**Arabidopsis thaliana At4g31130 (At4g31130)**

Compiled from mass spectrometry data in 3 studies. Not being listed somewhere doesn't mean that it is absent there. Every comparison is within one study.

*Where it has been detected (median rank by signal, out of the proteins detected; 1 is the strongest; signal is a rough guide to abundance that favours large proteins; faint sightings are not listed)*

• mature pollen	rank 1800 of 3700 (1 study)
• seed	rank 4400 of 7800 (1 study)

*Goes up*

• nitrogen starvation vs control with nitrogen, in atg8 nine-gene mutant — Arabidopsis thaliana plants — 3-fold (n=4)